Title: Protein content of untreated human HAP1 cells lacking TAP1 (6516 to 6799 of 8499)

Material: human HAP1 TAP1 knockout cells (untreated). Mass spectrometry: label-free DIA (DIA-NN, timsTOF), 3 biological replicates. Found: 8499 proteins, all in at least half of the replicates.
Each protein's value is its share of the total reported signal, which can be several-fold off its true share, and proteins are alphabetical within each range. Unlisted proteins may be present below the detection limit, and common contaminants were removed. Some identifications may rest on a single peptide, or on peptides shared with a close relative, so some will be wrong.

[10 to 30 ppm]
symbol	accession
AASDH	Q4L235
ACSF3	Q4G176
ADAP1	O75689
ADCK1	Q86TW2
AFTPH	Q6ULP2
ALAD	P13716
ALG12	Q9BV10
AMER1	Q5JTC6
AMMECR1L	Q6DCA0
AMOTL1	Q8IY63
ANAPC15	P60006
ANKRD11	Q6UB99
ANTKMT	Q9BQD7
AP1AR	Q63HQ0
APBA1	Q02410
APOBEC3B	Q9UH17
APOE	P02649
AR	P10275
ARHGEF6	Q15052
ARL14EP	Q8N8R7
ARSA	P15289
ASTE1	Q2TB18
ATG4C	Q96DT6
ATP11A	P98196
ATP8A1	Q9Y2Q0
B3GALT6	Q96L58
BAG1	Q99933
BCL9	O00512
BNIP3L	O60238
C19orf12	Q9NSK7
C2CD2	Q9Y426
C3orf38	Q5JPI3
CARD19	Q96LW7
CCDC186	Q7Z3E2
CCNC	P24863
CD109	Q6YHK3
CDC25B	P30305
CDC42EP2	O14613
CDK16	Q00536
CDO1	Q16878
CELSR2	Q9HCU4
CENPP	Q6IPU0
CERS4	Q9HA82
CETN3	O15182
CIB1	Q99828
CIC	Q96RK0
CLDND1	Q9NY35
CNTFR	P26992
CNTNAP3B/CNTNAP3	Q96NU0
COL1A1	P02452
CORO2B	Q9UQ03
CSNK1G2	P78368
CTNNBIP1	Q9NSA3
DEAF1	O75398
DENND11	A4D1U4
DENND4B	O75064
DLG5	Q8TDM6
DNAJC14	Q6Y2X3
DNMT3B	Q9UBC3
DYNC2I1	Q8WVS4
EAF1	Q96JC9
EAPP	Q56P03
ELF4	Q99607
ELOF1	P60002
ERCC1	P07992
ESRRA	P11474
EXOC6B	Q9Y2D4
EXPH5	Q8NEV8
FAM118A	Q9NWS6
FAM234B	A2RU67
FANCB	Q8NB91
FANCG	O15287
FBH1	Q8NFZ0
FBXL4	Q9UKA2
FBXW5	Q969U6
FCHSD2	O94868
FEZ2	Q9UHY8
FHIP2A	Q5W0V3
FHIP2B	Q86V87
FHOD3	Q2V2M9
FLT4	P35916
FOXRED2	Q8IWF2
GARRE1	O15063
GAS2L3	Q86XJ1
GCHFR	P30047
GDPGP1	Q6ZNW5
GEN1	Q17RS7
GGA3	Q9NZ52
GNPTG	Q9UJJ9
GPN2	Q9H9Y4
GPR180	Q86V85
GTF2H1	P32780
HASPIN	Q8TF76
HDAC8	Q9BY41
HECA	Q9UBI9
HGSNAT	Q68CP4
HOOK1	Q9UJC3
HPGD	P15428
HSCB	Q8IWL3
HUS1	O60921
INPP5A	Q14642
INTS15	Q96N11
JAG2	Q9Y219
KANSL2	Q9H9L4
KANSL3	Q9P2N6
KBTBD4	Q9NVX7
KCTD10	Q9H3F6
KCTD12	Q96CX2
KIAA0930	Q6ICG6
KIAA1191	Q96A73
KIRREL1	Q96J84
KLHL18	O94889
KLHL9	Q9P2J3
KMT2B	Q9UMN6
KMT2C	Q8NEZ4
KXD1	Q9BQD3
L1RE1	Q9UN81
LAPTM4A	Q15012
LGALS3	P17931
LIMD2	Q9BT23
LRP4	O75096
LRP6	O75581
LRRC8B	Q6P9F7
LTBP3	Q9NS15
LYRM2	Q9NU23
LYSMD1	Q96S90
MACO1	Q8N5G2
MAFF	Q9ULX9
MAN1A2	O60476
MAP2K5	Q13163
MARCHF7	Q9H992
MBLAC1	A4D2B0
MBTPS1	Q14703
METTL15	A6NJ78
METTL8	Q9H825
MEX3D	Q86XN8
MFSD1	Q9H3U5
MFSD6	Q6ZSS7
MFSD8	Q8NHS3
MMAA	Q8IVH4
MOCS1	Q9NZB8
MRNIP	Q6NTE8
MTFR2	Q6P444
MVB12B	Q9H7P6
MYC	P01106
NAB2	Q15742
NAXD	Q8IW45
NBEAL2	Q6ZNJ1
NCOA7	Q8NI08
NDUFAF8	A1L188
NDUFB7	P17568
NDUFS4	O43181
NIPA1	Q7RTP0
NKAPD1	Q6ZUT1
NKIRAS1	Q9NYS0
NME6	O75414
NOMO2	Q5JPE7
NUDT22	Q9BRQ3
OGFOD3	Q6PK18
OPTN	Q96CV9
OTUD7B	Q6GQQ9
PACC1	Q9H813
PBLD	P30039
PCGF5	Q86SE9
PDE4DIP	Q5VU43
PDGFRA	P16234
PEX12	O00623
PHACTR2	O75167
PHC1	P78364
PIK3CB	P42338
PIP5K1C	O60331
PITPNC1	Q9UKF7
PLEKHA1	Q9HB21
PLXNA3	P51805
PMM1	Q92871
POFUT2	Q9Y2G5
PPP2R3C	Q969Q6
PRAMEF22	A3QJZ6
PRDM10	Q9NQV6
PRDM2	Q13029
PTPN14	Q15678
PUS10	Q3MIT2
R3HCC1L	Q7Z5L2
RAB3IP	Q96QF0
RAD54L	Q92698
RALGAPA2	Q2PPJ7
RASA3	Q14644
RASSF3	Q86WH2
RBM45	Q8IUH3
RBM4B	Q9BQ04
RBMS2	Q15434
RC3H1	Q5TC82
RENBP	P51606
RFLNA	Q6ZTI6
RFWD3	Q6PCD5
RFX3	P48380
RGP1	Q92546
RHBDD3	Q9Y3P4
RIC1	Q4ADV7
RIMOC1	A6NDU8
RIPK2	O43353
RNF141	Q8WVD5
RNF26	Q9BY78
RPP25	Q9BUL9
RWDD2B	P57060
SALL1	Q9NSC2
SARAF	Q96BY9
SAV1	Q9H4B6
SCD5	Q86SK9
SCNM1	Q9BWG6
SCRN2	Q96FV2
SDHAF2	Q9NX18
SDHAF3	Q9NRP4
SFMBT1	Q9UHJ3
SH3BGRL2	Q9UJC5
SIPA1	Q96FS4
SIRPB1	O00241
SLC17A5	Q9NRA2
SLC18B1	Q6NT16
SLC38A10	Q9HBR0
SLC38A2	Q96QD8
SLC66A3	Q8N755
SLC67A1	Q96BI1
SLC7A6	Q92536
SLIT2	O94813
SNX7	Q9UNH6
SPICE1	Q8N0Z3
SPPL2B	Q8TCT7
SRSF8	Q9BRL6
STEAP3	Q658P3
STK25	O00506
STK35	Q8TDR2
SYN3	O14994
SYVN1	Q86TM6
TACC2	O95359
TAF9	Q16594
TCF7L2	Q9NQB0
TDG	Q13569
TESC	Q96BS2
TEX2	Q8IWB9
TFPT	P0C1Z6
THY1	P04216
TLK1	Q9UKI8
TMCC3	Q9ULS5
TMEM128	Q5BJH2
TMEM248	Q9NWD8
TMEM51	Q9NW97
TOR2A	Q5JU69
TPGS1	Q6ZTW0
TRAF6	Q9Y4K3
TRERF1	Q96PN7
TRIM41	Q8WV44
TRPC4AP	Q8TEL6
TRPM4	Q8TD43
TSBP1	Q5SRN2
TTC9	Q92623
TUBE1	Q9UJT0
USE1	Q9NZ43
VMA22	Q96NT0
VPS37A	Q8NEZ2
WDR25	Q64LD2
WDR53	Q7Z5U6
WDR62	O43379
WDR89	Q96FK6
WDSUB1	Q8N9V3
WDTC1	Q8N5D0
XPR1	Q9UBH6
ZBTB11	O95625
ZBTB40	Q9NUA8
ZCCHC4	Q9H5U6
ZDHHC3	Q9NYG2
ZFP1	Q6P2D0
ZFYVE9	O95405
ZHX1	Q9UKY1
ZKSCAN1	P17029
ZMIZ1	Q9ULJ6
ZMYND11	Q15326
ZNF22	P17026
ZNF511	Q8NB15
ZNF574	Q6ZN55
ZNF580	Q9UK33
ZNF589	Q86UQ0
ZNF710	Q8N1W2
ZNF724	A8MTY0